## Bifunctional protein FolD 4, chloroplastic (FOLD4) in Arabidopsis thaliana

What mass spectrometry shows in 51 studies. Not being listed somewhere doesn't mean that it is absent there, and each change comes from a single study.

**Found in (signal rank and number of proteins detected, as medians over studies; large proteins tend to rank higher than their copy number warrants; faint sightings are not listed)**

  cultured cells; #1100 of 5100 (2 studies, 740 to 1500)
  leaf; #1100 of 3000 (7 studies, 550 to 2000)
  dry seed; #1200 of 2800 (1 study)
  seed; #1600 of 4600 (2 studies, 920 to 2300)
  seedling; #1500 of 4000 (19 studies, middle half 1200 to 2000)
  whole plant; #1700 of 4600 (5 studies, 950 to 3900)
  root; #2000 of 5700 (6 studies, 1400 to 2800)
  rosette; #1700 of 4000 (2 studies, 1200 to 2200)
  mature pollen; #1700 of 3700 (1 study)
  cell suspension culture; #2100 of 4800 (1 study)
  seedling (Arabidopsis thaliana with Actinacidiphila cocklensis); #1600 of 2400 (1 study)
  shoot; #2400 of 4400 (5 studies, 1300 to 2600)

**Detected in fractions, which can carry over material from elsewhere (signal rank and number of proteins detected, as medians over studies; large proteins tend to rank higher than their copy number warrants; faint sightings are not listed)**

  cell suspension culture, soluble fraction; #1100 of 6000 (1 study)
  seed, polysomes; #1700 of 6400 (1 study)
  seed, monosomes; #1800 of 5900 (1 study)

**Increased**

  iron deficiency vs control [rosette leaves of hydroponically grown Arabidopsis thaliana Col-0 plants]: 1.8× (n=4)
  simultaneous copper and iron deficiency vs control [rosette leaves of hydroponically grown Arabidopsis thaliana Col-0 plants]: 1.9× (n=4)
  48 h white light vs 0 h (etiolated) [whole seedlings of Arabidopsis thaliana Col-0 grown 3 days in the dark]: 1.7× (n=3)
  72 h white light vs 0 h (etiolated) [whole seedlings of Arabidopsis thaliana Col-0 grown 3 days in the dark]: 1.9× (n=3)
  96 h white light vs 0 h (etiolated) [whole seedlings of Arabidopsis thaliana Col-0 grown 3 days in the dark]: 2.2× (n=3)

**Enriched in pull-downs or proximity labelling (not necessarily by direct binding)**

  M1-linked tetraubiquitin pull-down vs monoubiquitin [pull-downs from leaves of four-week-old Arabidopsis thaliana plants 24 h after inoculation with Pseudomonas syringae pv. maculicola ES4326]: quantified only in M1 chains (n=3)
  CASP1-TurboID vs plasma membrane TurboID (SYP122) [streptavidin pull-downs from roots of Arabidopsis thaliana seedlings fed biotin]: 5.5× (n=3)